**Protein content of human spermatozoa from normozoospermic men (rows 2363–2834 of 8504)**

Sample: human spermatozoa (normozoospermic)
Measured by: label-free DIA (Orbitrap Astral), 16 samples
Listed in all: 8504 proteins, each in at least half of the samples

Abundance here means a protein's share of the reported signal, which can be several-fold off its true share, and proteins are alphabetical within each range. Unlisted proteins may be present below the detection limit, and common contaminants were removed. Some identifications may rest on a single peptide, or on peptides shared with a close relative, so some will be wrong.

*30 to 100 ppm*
symbol	protein
ABCB8	Mitochondrial potassium channel ATP-binding subunit
ABCG4	ATP-binding cassette sub-family G member 4
ACACB	Acetyl-CoA carboxylase 2
ACOT9	Acyl-coenzyme A thioesterase 9, mitochondrial
ACSS2	Acetyl-coenzyme A synthetase, cytoplasmic
ACTR3B	Actin-related protein 3B
ADAM2	Disintegrin and metalloproteinase domain-containing protein 2
ADAM21	Disintegrin and metalloproteinase domain-containing protein 21
ADSL	Adenylosuccinate lyase
AFDN	Afadin
AIMP1	Aminoacyl tRNA synthase complex-interacting multifunctional protein 1
AKAP14	A-kinase anchor protein 14
ALG2	Alpha-1,3/1,6-mannosyltransferase ALG2
ALG8	Dolichyl pyrophosphate Glc1Man9GlcNAc2 alpha-1,3-glucosyltransferase
AMN1	Protein AMN1 homolog
ANK2	Ankyrin-2
ANKMY1	Ankyrin repeat and MYND domain-containing protein 1
ANO10	Anoctamin-10
AP1G2	AP-1 complex subunit gamma-like 2
AP1S2	AP-1 complex subunit sigma-2
AP3B1	AP-3 complex subunit beta-1
AP3M1	AP-3 complex subunit mu-1
AP3S1	AP-3 complex subunit sigma-1
AP4B1	AP-4 complex subunit beta-1
AP4M1	AP-4 complex subunit mu-1
AP4S1	AP-4 complex subunit sigma-1
AP5Z1	AP-5 complex subunit zeta-1
APOL4	Apolipoprotein L4
ARAF	Serine/threonine-protein kinase A-Raf
ARFGEF3	Brefeldin A-inhibited guanine nucleotide-exchange protein 3
ARHGAP1	Rho GTPase-activating protein 1
ARHGAP29	Rho GTPase-activating protein 29
ARHGAP9	Rho GTPase-activating protein 9
ARHGEF1	Rho guanine nucleotide exchange factor 1
ARHGEF40	Rho guanine nucleotide exchange factor 40
ARHGEF7	Rho guanine nucleotide exchange factor 7
ARIH1	E3 ubiquitin-protein ligase ARIH1
ARL13A	ADP-ribosylation factor-like protein 13A
ARPC5	Actin-related protein 2/3 complex subunit 5
ARRB1	Beta-arrestin-1
ATG5	Autophagy protein 5
ATG9A	Autophagy-related protein 9A
ATP13A1	Endoplasmic reticulum transmembrane helix translocase
ATP6AP2	Renin receptor
ATP6V1C1	V-type proton ATPase subunit C 1
ATP6V1G1	V-type proton ATPase subunit G 1
ATP8A1	Phospholipid-transporting ATPase IA
ATP8A2	Phospholipid-transporting ATPase IB
ATP8B3	Phospholipid-transporting ATPase IK
ATRN	Attractin
AUH	Methylglutaconyl-CoA hydratase, mitochondrial
BABAM2	BRISC and BRCA1-A complex member 2
BBS1	BBSome complex member BBS1
BBS2	BBSome complex member BBS2
BCKDHA	2-oxoisovalerate dehydrogenase subunit alpha, mitochondrial
BET1L	BET1-like protein
BGN	Biglycan
BIRC6	Dual E2 ubiquitin-conjugating enzyme/E3 ubiquitin-protein ligase BIRC6
BNIP3L	BCL2/adenovirus E1B 19 kDa protein-interacting protein 3-like
BOLA2	BolA-like protein 2
BORCS5	BLOC-1-related complex subunit 5
BPGM	Bisphosphoglycerate mutase
BRAT1	Integrator complex assembly factor BRAT1
BTBD16	BTB/POZ domain-containing protein 16
BTN2A1	Butyrophilin subfamily 2 member A1
BUB3	Mitotic checkpoint protein BUB3
C11orf54	Ester hydrolase C11orf54
C2orf81	Uncharacterized protein C2orf81
CABS1	Calcium-binding and spermatid-specific protein 1
CARM1	Histone-arginine methyltransferase CARM1
CASP6	Caspase-6
CAT	Catalase
CATSPER1	Cation channel sperm-associated protein 1
CCDC116	Coiled-coil domain-containing protein 116
CCDC159	Coiled-coil domain-containing protein 159
CCDC166	Coiled-coil domain-containing protein 166
CCDC180	Coiled-coil domain-containing protein 180
CCDC83	Coiled-coil domain-containing protein 83
CDC42BPB	Serine/threonine-protein kinase MRCK beta
CDK5RAP3	CDK5 regulatory subunit-associated protein 3
CEP131	Centrosomal protein of 131 kDa
CEP70	Centrosomal protein of 70 kDa
CETN2	Centrin-2
CFAP100	Cilia- and flagella-associated protein 100
CFAP107	Cilia- and flagella-associated protein 107
CFAP144P1	Protein CFAP144P1
CFAP46	Cilia- and flagella-associated protein 46
CFAP53	Cilia- and flagella-associated protein 53
CFAP90	Cilia- and flagella-associated protein 90
CFAP97D1	Sperm axonemal maintenance protein CFAP97D1
CFAP99	Cilia- and flagella-associated protein 99
CFL2	Cofilin-2
CHMP1B	Charged multivesicular body protein 1b
CHPT1	Cholinephosphotransferase 1
CIAO1	Probable cytosolic iron-sulfur protein assembly protein CIAO1
CLEC16A	Protein CLEC16A
CLIC4	Chloride intracellular channel protein 4
CLN5	Bis(monoacylglycero)phosphate synthase CLN5
CLPB	Mitochondrial disaggregase
CNFN	Cornifelin
CNPY2	Protein canopy homolog 2
COG3	Conserved oligomeric Golgi complex subunit 3
COIL	Coilin
COLGALT1	Procollagen galactosyltransferase 1
COPS7A	COP9 signalosome complex subunit 7a
COPS8	COP9 signalosome complex subunit 8
CORO1A	Coronin-1A
CORO7	Coronin-7
COX7A2L	Cytochrome c oxidase subunit 7A2-like, mitochondrial
COX8A	Cytochrome c oxidase subunit 8A, mitochondrial
CPO	Carboxypeptidase O
CPTP	Ceramide-1-phosphate transfer protein
CRELD1	Protein disulfide isomerase CRELD1
CRLF3	Cytokine receptor-like factor 3
CSK	Tyrosine-protein kinase CSK
CTH	Cystathionine gamma-lyase
CTNNB1	Catenin beta-1
CTPS1	CTP synthase 1
CTSG	Cathepsin G
CUL5	Cullin-5
CXorf65	Uncharacterized protein CXorf65
CYLD	Ubiquitin carboxyl-terminal hydrolase CYLD
CYP1B1	Cytochrome P450 1B1
CYP20A1	Cytochrome P450 20A1
CYP4F8	Cytochrome P450 4F8
CYSTM1	Cysteine-rich and transmembrane domain-containing protein 1
CYTH2	Cytohesin-2
DCTN5	Dynactin subunit 5
DCUN1D1	DCN1-like protein 1
DDX6	Probable ATP-dependent RNA helicase DDX6
DEF6	Differentially expressed in FDCP 6 homolog
DEFB104A	Beta-defensin 104
DERL1	Derlin-1
DHH	Desert hedgehog protein
DHODH	Dihydroorotate dehydrogenase (quinone), mitochondrial
DHRS11	Dehydrogenase/reductase SDR family member 11
DIP2B	Disco-interacting protein 2 homolog B
DIS3	Exosome complex exonuclease RRP44
DMXL1	DmX-like protein 1
DNAAF5	Dynein axonemal assembly factor 5
DPP8	Dipeptidyl peptidase 8
DPYSL3	Dihydropyrimidinase-related protein 3
DSP	Desmoplakin
EFCAB9	EF-hand calcium-binding domain-containing protein 9
EFEMP1	EGF-containing fibulin-like extracellular matrix protein 1
EIF4G3	Eukaryotic translation initiation factor 4 gamma 3
ELP2	Elongator complex protein 2
ENOPH1	Enolase-phosphatase E1
EPPK1	Epiplakin
ERMP1	Endoplasmic reticulum metallopeptidase 1
ERRFI1	ERBB receptor feedback inhibitor 1
ETDB/ETDA	Embryonic testis differentiation protein homolog B
ETNK2	Ethanolamine kinase 2
EXOC2	Exocyst complex component 2
EXOC5	Exocyst complex component 5
EXOC6	Exocyst complex component 6
EXOC8	Exocyst complex component 8
FADS2	Acyl-CoA 6-desaturase
FAHD1	Oxaloacetate tautomerase FAHD1, mitochondrial
FAM120A	Constitutive coactivator of PPAR-gamma-like protein 1
FAM153B	Protein FAM153B
FAM209B	Protein FAM209B
FAM210A	Protein FAM210A
FAM228B	Protein FAM228B
FAM78A	Protein FAM78A
FAM91A1	Protein FAM91A1
FBXO7	F-box only protein 7
FES	Tyrosine-protein kinase Fes/Fps
FGD6	FYVE, RhoGEF and PH domain-containing protein 6
FGL1	Fibrinogen-like protein 1
FHL5	Four and a half LIM domains protein 5
FKBP8	Peptidyl-prolyl cis-trans isomerase FKBP8
FPGT	Fucose-1-phosphate guanylyltransferase
FTHL17	Ferritin heavy polypeptide-like 17
GAGE7/GAGE12F/GAGE12G/…	G antigen 7
GALE	UDP-glucose 4-epimerase
GALM	Galactose mutarotase
GALNT3	Polypeptide N-acetylgalactosaminyltransferase 3
GALT	Galactose-1-phosphate uridylyltransferase
GCLM	Glutamate--cysteine ligase regulatory subunit
GET1	Guided entry of tail-anchored proteins factor 1
GHDC	GH3 domain-containing protein
GLG1	Golgi apparatus protein 1
GLMN	Glomulin
GLT8D1	Glycosyltransferase 8 domain-containing protein 1
GMPR2	GMP reductase 2
GNB1	Guanine nucleotide-binding protein G(I)/G(S)/G(T) subunit beta-1
GNPDA1	Glucosamine-6-phosphate deaminase 1
GORASP2	Golgi reassembly-stacking protein 2
GPC2	Glypican-2
GPHN	Gephyrin
GPNMB	Transmembrane glycoprotein NMB
GSPT2	Eukaryotic peptide chain release factor GTP-binding subunit ERF3B
GTF3C4	General transcription factor 3C polypeptide 4
HARS1	Histidine--tRNA ligase, cytoplasmic
HGH1	Protein HGH1 homolog
HIDE1	Protein HIDE1
HLA-A	HLA class I histocompatibility antigen, A alpha chain
HNRNPA3	Heterogeneous nuclear ribonucleoprotein A3
HSCB	Iron-sulfur cluster co-chaperone protein HscB
HSFY1	Heat shock transcription factor, Y-linked
HSPA14	Heat shock 70 kDa protein 14
HTRA2	Serine protease HTRA2, mitochondrial
ICA1	Islet cell autoantigen 1
IFIH1	Interferon-induced helicase C domain-containing protein 1
IFRD2	Interferon-related developmental regulator 2
IFT22	Intraflagellar transport protein 22 homolog
IFT52	Intraflagellar transport protein 52 homolog
IFT74	Intraflagellar transport protein 74 homolog
IFT88	Intraflagellar transport protein 88 homolog
ILK	Scaffold protein ILK
IMPDH1	Inosine-5'-monophosphate dehydrogenase 1
INPP1	Inositol polyphosphate 1-phosphatase
IQCA1	Dynein regulatory complex protein 11
IQCA1L	IQ and AAA domain-containing protein 1-like
IQCK	IQ domain-containing protein K
IRF6	Interferon regulatory factor 6
ISCA2	Iron-sulfur cluster assembly 2 homolog, mitochondrial
ISOC1	Isochorismatase domain-containing protein 1
ITGB1	Integrin beta-1
ITPA	Inosine triphosphate pyrophosphatase
IVNS1ABP	Influenza virus NS1A-binding protein
JAGN1	Protein jagunal homolog 1
JMJD4	2-oxoglutarate and iron-dependent oxygenase JMJD4
KCNMA1	Calcium-activated potassium channel subunit alpha-1
KIFBP	KIF-binding protein
KLC4	Kinesin light chain 4
KPNA1	Importin subunit alpha-5
KRT7	Keratin, type II cytoskeletal 7
L2HGDH	L-2-hydroxyglutarate dehydrogenase, mitochondrial
LCN2	Neutrophil gelatinase-associated lipocalin
LETM2	LETM1 domain-containing protein LETM2, mitochondrial
LGALS3	Galectin-3
LGALSL	Galectin-related protein
LGSN	Lengsin
LHPP	Phospholysine phosphohistidine inorganic pyrophosphate phosphatase
LIMA1	LIM domain and actin-binding protein 1
LIN7A	Protein lin-7 homolog A
LMAN2L	VIP36-like protein
LNPK	Endoplasmic reticulum junction formation protein lunapark
LRRC18	Leucine-rich repeat-containing protein 18
LRRC40	Leucine-rich repeat-containing protein 40
LRRC51	Leucine-rich repeat-containing protein 51
LRRD1	Leucine-rich repeat and death domain-containing protein 1
LRRK1	Leucine-rich repeat serine/threonine-protein kinase 1
LSM8	U6 snRNA-associated Sm-like protein LSm8
LTV1	Protein LTV1 homolog
LY6K	Lymphocyte antigen 6K
LY6L	Lymphocyte antigen 6L
LYRM4	LYR motif-containing protein 4
M6PR	Cation-dependent mannose-6-phosphate receptor
MAGED2	Melanoma-associated antigen D2
MAIP1	m-AAA protease-interacting protein 1, mitochondrial
MAP2K1	Dual specificity mitogen-activated protein kinase kinase 1
MARCHF5	E3 ubiquitin-protein ligase MARCHF5
MCCC2	Methylcrotonoyl-CoA carboxylase beta chain, mitochondrial
METAP1	Methionine aminopeptidase 1
MFF	Mitochondrial fission factor
MGAM	Maltase-glucoamylase
MGAT2	Alpha-1,6-mannosyl-glycoprotein 2-beta-N-acetylglucosaminyltransferase
MGST1	Microsomal glutathione S-transferase 1
MINDY3	Ubiquitin carboxyl-terminal hydrolase MINDY-3
MMEL1	Membrane metallo-endopeptidase-like 1
MMP2	72 kDa type IV collagenase
MPV17	Mitochondrial inner membrane protein Mpv17
MRI1	Methylthioribose-1-phosphate isomerase
MSLN	Mesothelin
MT-ND1	NADH-ubiquinone oxidoreductase chain 1
MTOR	Serine/threonine-protein kinase mTOR
MTTP	Microsomal triglyceride transfer protein large subunit
NAPG	Gamma-soluble NSF attachment protein
NAXD	ATP-dependent (S)-NAD(P)H-hydrate dehydratase
NBAS	NBAS subunit of NRZ tethering complex
NCF2	Neutrophil cytosol factor 2
NCKAP1	Nck-associated protein 1
NCKAP1L	Nck-associated protein 1-like
NDUFA2	NADH dehydrogenase [ubiquinone] 1 alpha subcomplex subunit 2
NDUFA3	NADH dehydrogenase [ubiquinone] 1 alpha subcomplex subunit 3
NDUFAF6	NADH dehydrogenase (ubiquinone) complex I, assembly factor 6
NDUFS4	NADH dehydrogenase [ubiquinone] iron-sulfur protein 4, mitochondrial
NDUFS5	NADH dehydrogenase [ubiquinone] iron-sulfur protein 5
NDUFV2	NADH dehydrogenase [ubiquinone] flavoprotein 2, mitochondrial
NEK9	Serine/threonine-protein kinase Nek9
NFU1	NFU1 iron-sulfur cluster scaffold homolog, mitochondrial
NIF3L1	NIF3-like protein 1
NMRAL1	NmrA-like family domain-containing protein 1
NNT	NAD(P) transhydrogenase, mitochondrial
NRBP1	Nuclear receptor-binding protein
NTPCR	Cancer-related nucleoside-triphosphatase
NUCB1	Nucleobindin-1
NUDCD1	NudC domain-containing protein 1
NUDCD3	NudC domain-containing protein 3
NUDT18	8-oxo-dGDP phosphatase NUDT18
NUDT3	Diphosphoinositol polyphosphate phosphohydrolase 1
NUDT4B	Diphosphoinositol polyphosphate phosphohydrolase NUDT4B
NUP133	Nuclear pore complex protein Nup133
NUP214	Nuclear pore complex protein Nup214
OCRL	Inositol polyphosphate 5-phosphatase OCRL
OGA	Protein O-GlcNAcase
OGFOD2	2-oxoglutarate and iron-dependent oxygenase domain-containing protein 2
OSBPL10	Oxysterol-binding protein-related protein 10
OTULIN	Ubiquitin thioesterase otulin
OVCH2	Ovochymase-2
OXSM	3-oxoacyl-[acyl-carrier-protein] synthase, mitochondrial
P2RX4	P2X purinoceptor 4
PAOX	Peroxisomal N(1)-acetyl-spermine/spermidine oxidase
PARL	Presenilin-associated rhomboid-like protein, mitochondrial
PCK2	Phosphoenolpyruvate carboxykinase [GTP], mitochondrial
PCLO	Protein piccolo
PDE10A	cAMP and cAMP-inhibited cGMP 3',5'-cyclic phosphodiesterase 10A
PDE6D	Retinal rod rhodopsin-sensitive cGMP 3',5'-cyclic phosphodiesterase subunit delta
PDIA5	Protein disulfide-isomerase A5
PDK1	[Pyruvate dehydrogenase (acetyl-transferring)] kinase isozyme 1, mitochondrial
PDK4	[Pyruvate dehydrogenase (acetyl-transferring)] kinase isozyme 4, mitochondrial
PDZD8	PDZ domain-containing protein 8
PFAS	Phosphoribosylformylglycinamidine synthase
PGGT1B	Geranylgeranyl transferase type-1 subunit beta
PGS1	CDP-diacylglycerol--glycerol-3-phosphate 3-phosphatidyltransferase, mitochondrial
PHOSPHO1	Phosphoethanolamine/phosphocholine phosphatase
PI15	Peptidase inhibitor 15
PIERCE1	Piercer of microtubule wall 1 protein
PIGO	GPI ethanolamine phosphate transferase 3, catalytic subunit
PIK3C2A	Phosphatidylinositol 4-phosphate 3-kinase C2 domain-containing subunit alpha
PIK3CB	Phosphatidylinositol 4,5-bisphosphate 3-kinase catalytic subunit beta isoform
PJVK	Pejvakin
PLA2G4A	Cytosolic phospholipase A2
PLGRKT	Plasminogen receptor (KT)
PM20D2	Xaa-Arg dipeptidase
PNPO	Pyridoxine-5'-phosphate oxidase
POMGNT2	Protein O-linked-mannose beta-1,4-N-acetylglucosaminyltransferase 2
PON1	Serum paraoxonase/arylesterase 1
PPID	Peptidyl-prolyl cis-trans isomerase D
PPIF	Peptidyl-prolyl cis-trans isomerase F, mitochondrial
PPIL3	Peptidyl-prolyl cis-trans isomerase-like 3
PPM1B	Protein phosphatase 1B
PPM1E	Protein phosphatase 1E
PRMT1	Protein arginine N-methyltransferase 1
PRND	Prion-like protein doppel
PRTN3	Myeloblastin
PSEN1	Presenilin-1
PSMG2	Proteasome assembly chaperone 2
PSMG4	Proteasome assembly chaperone 4
PTPN6	Tyrosine-protein phosphatase non-receptor type 6
PUDP	Pseudouridine-5'-phosphatase
PURA	Transcriptional activator protein Pur-alpha
RAB3GAP2	Rab3 GTPase-activating protein non-catalytic subunit
RAB3IL1	Guanine nucleotide exchange factor for Rab-3A
RABEP2	Rab GTPase-binding effector protein 2
RAD23A	UV excision repair protein RAD23 homolog A
RALB	Ras-related protein Ral-B
RALGAPA1	Ral GTPase-activating protein subunit alpha-1
RANBP17	Ran-binding protein 17
RCN1	Reticulocalbin-1
RELA	Transcription factor p65
REPS2	RalBP1-associated Eps domain-containing protein 2
RETREG2	Reticulophagy regulator 2
RHPN2	Rhophilin-2
RIGI	Antiviral innate immune response receptor RIG-I
RND2	Rho-related GTP-binding protein RhoN
RNF126	E3 ubiquitin-protein ligase RNF126
ROMO1	Reactive oxygen species modulator 1
RPL24	Large ribosomal subunit protein eL24
RPL26	Large ribosomal subunit protein uL24
RPL31	Large ribosomal subunit protein eL31
RPL36A	Large ribosomal subunit protein eL42
RPL36AL	Ribosomal protein eL42-like
RPL37A	Large ribosomal subunit protein eL43
RPS19	Small ribosomal subunit protein eS19
RPS6KA1	Ribosomal protein S6 kinase alpha-1
RRBP1	Ribosome-binding protein 1
RRM1	Ribonucleoside-diphosphate reductase large subunit
RSPH10B2	Radial spoke head 10 homolog B2
RUSF1	RUS family member 1
S100A10	Protein S100-A10
S100A2	Protein S100-A2
S100A6	Protein S100-A6
SAXO5	Stabilizer of axonemal microtubules 5
SCFD2	Sec1 family domain-containing protein 2
SCP2	Sterol carrier protein 2
SCRN2	Secernin-2
SEC14L1	SEC14-like protein 1
SEC23B	Protein transport protein Sec23B
SEC24D	Protein transport protein Sec24D
SEC31A	Protein transport protein Sec31A
SEPTIN2	Septin-2
SEPTIN9	Septin-9
SESN3	Sestrin-3
SGPL1	Sphingosine-1-phosphate lyase 1
SLC15A2	Solute carrier family 15 member 2
SLC25A22	Mitochondrial glutamate carrier 1
SLC25A32	Solute carrier family 25 member 32
SLC25A37	Mitoferrin-1
SLC25A40	Mitochondrial glutathione transporter SLC25A40
SLC25A41	Mitochondrial carrier protein SCaMC-3L
SLC44A2	Choline transporter-like protein 2
SLTM	SAFB-like transcription modulator
SMIM20	Small integral membrane protein 20
SNX5	Sorting nexin-5
SNX6	Sorting nexin-6
SNX8	Sorting nexin-8
SPAG11B	Sperm-associated antigen 11B
SPAG9	C-Jun-amino-terminal kinase-interacting protein 4
SPARC	SPARC
SPATA24	Spermatogenesis-associated protein 24
SPATA31D4	Spermatogenesis-associated protein 31D4
SPINT1	Kunitz-type protease inhibitor 1
SPMAP1	Sperm microtubule associated protein 1
SPMAP2L	Sperm microtubule associated protein 2-like
SPPL2C	Signal peptide peptidase-like 2C
SPTBN2	Spectrin beta chain, non-erythrocytic 2
SRP68	Signal recognition particle subunit SRP68
SRPK1	SRSF protein kinase 1
SSH3	Protein phosphatase Slingshot homolog 3
STAT6	Signal transducer and activator of transcription 6
STRADA	STE20-related kinase adapter protein alpha
STUB1	E3 ubiquitin-protein ligase CHIP
STX5	Syntaxin-5
SUMO3	Small ubiquitin-related modifier 3
SUPV3L1	ATP-dependent RNA helicase SUPV3L1, mitochondrial
TACC2	Transforming acidic coiled-coil-containing protein 2
TAGLN2	Transgelin-2
TBCE	Tubulin-specific chaperone E
TESC	Calcineurin B homologous protein 3
TEX264	Testis-expressed protein 264
TEX30	Testis-expressed protein 30
TEX35	Testis-expressed protein 35
TEX54	Testis-expressed protein 54
TEX55	Testis-specific expressed protein 55
TIMM17B	Mitochondrial import inner membrane translocase subunit Tim17-B
TLCD3A	TLC domain-containing protein 3A
TMED1	Transmembrane emp24 domain-containing protein 1
TMED3	Transmembrane emp24 domain-containing protein 3
TMEM214	Transmembrane protein 214
TMEM249	Cation channel sperm-associated auxiliary subunit TMEM249
TMEM275	Transmembrane protein 275
TMEM63A	Mechanosensitive cation channel TMEM63A
TMEM65	Transmembrane protein 65
TMEM70	Transmembrane protein 70, mitochondrial
TNC	Tenascin
TNPO3	Transportin-3
TOMM20L	TOMM20-like protein 1
TRADD	Tumor necrosis factor receptor type 1-associated DEATH domain protein
TRAPPC4	Trafficking protein particle complex subunit 4
TRPM2	Transient receptor potential cation channel subfamily M member 2
TSPO	Translocator protein
TTC19	Tetratricopeptide repeat protein 19, mitochondrial
UBA5	Ubiquitin-like modifier-activating enzyme 5
UBAC1	Ubiquitin-associated domain-containing protein 1
UBE2I	SUMO-conjugating enzyme UBC9
UBE2Z	Ubiquitin-conjugating enzyme E2 Z
UBE3C	Ubiquitin-protein ligase E3C
UBR1	E3 ubiquitin-protein ligase UBR1
UPF1	Regulator of nonsense transcripts 1
VAPB	Vesicle-associated membrane protein-associated protein B/C
VPS11	Vacuolar protein sorting-associated protein 11 homolog
VPS13C	Intermembrane lipid transfer protein VPS13C
VPS16	Vacuolar protein sorting-associated protein 16 homolog
VPS18	Vacuolar protein sorting-associated protein 18 homolog
VPS25	Vacuolar protein-sorting-associated protein 25
VPS36	Vacuolar protein-sorting-associated protein 36
WASHC4	WASH complex subunit 4
WASHC5	WASH complex subunit 5
WDR19	WD repeat-containing protein 19
WDR26	WD repeat-containing protein 26
WDR62	WD repeat-containing protein 62
WFDC10A	WAP four-disulfide core domain protein 10A
XRCC5	X-ray repair cross-complementing protein 5
YIF1A	Protein YIF1A
YKT6	Synaptobrevin homolog YKT6
ZMPSTE24	CAAX prenyl protease 1 homolog
ZNG1C/ZNG1E	Zinc-regulated GTPase metalloprotein activator 1C
ZW10	Centromere/kinetochore protein zw10 homolog